## Uncharacterized SVF1-like protein YLR225C (YLR225C), Saccharomyces cerevisiae [Q05948]

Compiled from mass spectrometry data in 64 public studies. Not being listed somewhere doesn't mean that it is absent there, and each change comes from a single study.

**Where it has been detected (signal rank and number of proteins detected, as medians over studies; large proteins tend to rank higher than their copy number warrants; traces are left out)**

meiotic cells; rank 1300 of 2600 (1 study)
cultured cells; rank 1500 of 3400 (61 studies, middle half 1300 to 2000)

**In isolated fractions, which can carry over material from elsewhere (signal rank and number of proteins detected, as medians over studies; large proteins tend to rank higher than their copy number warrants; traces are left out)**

cultured cells, crude membranes; rank 270 of 3500 (1 study)
cultured cells, vacuoles; rank 430 of 2000 (1 study)
cultured cells, 12,000 g pellet; rank 1000 of 3600 (1 study)
cultured cells, 6,000 g pellet; rank 1200 of 4000 (1 study)

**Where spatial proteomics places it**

cytosol; yeast cells

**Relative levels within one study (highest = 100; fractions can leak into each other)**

fractions of cultured cells: crude membranes 100, whole 38, ER membranes, Rtn1 immunoisolation 25, carbonate-washed membranes 15
fractions of cultured cells: 6,000 g pellet 100, 12,000 g pellet 83, 24,000 g pellet 64, 78,000 g pellet 57, down to cytosol 18

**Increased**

tunicamycin (4 h) vs untreated — wild-type Saccharomyces cerevisiae cells grown in SCD medium — 2.3× (n=4)
rpn4 deletion vs wild type, both untreated — wild-type Saccharomyces cerevisiae cells grown in SCD medium — 1.5× (n=4)
42 °C for 30 min vs 25 °C — Saccharomyces cerevisiae cultures (total lysate) — 2.1× (n=3)
nitrogen limitation (C/N 50) vs carbon limitation — Saccharomyces cerevisiae chemostat cultures at dilution rate 0.2 per hour — 1.4× (n=2)
10 h vs 0 h in sporulation medium — diploid SK1 budding yeast cells — 2× (n=3)
ubc4 deletion vs wild type — exponentially growing Saccharomyces cerevisiae W303 cells in YEPD medium at 25 °C — 1.3× (n=3)
8 mM DTT (2 h) vs untreated — whole-cell homogenate of Saccharomyces cerevisiae (strain SSY122) cells grown in SCD medium — 2× (n=3)
2 ug/ml tunicamycin (3 h) vs untreated — whole-cell homogenate of Saccharomyces cerevisiae (strain SSY122) cells grown in SCD medium — 1.6× (n=3)

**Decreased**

oleate vs glucose as carbon source — whole cells of Saccharomyces cerevisiae strain BY4741 — 2× (n=4)

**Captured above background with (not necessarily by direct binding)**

HA-PUB1 WT pull-down vs background control pull-down — anti-HA pull-downs from Saccharomyces cerevisiae cell lysates — 4.1× (n=5)

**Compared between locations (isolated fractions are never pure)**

Elo3-isolated ER membranes vs whole cell lysate — Saccharomyces cerevisiae cells expressing Elo3 bait grown in SCD complete medium — 2.3× lower (n=3)
Rtn1-isolated ER membranes vs whole cell lysate — Saccharomyces cerevisiae cells expressing Rtn1 bait grown in SCD complete medium — 2× lower (n=3)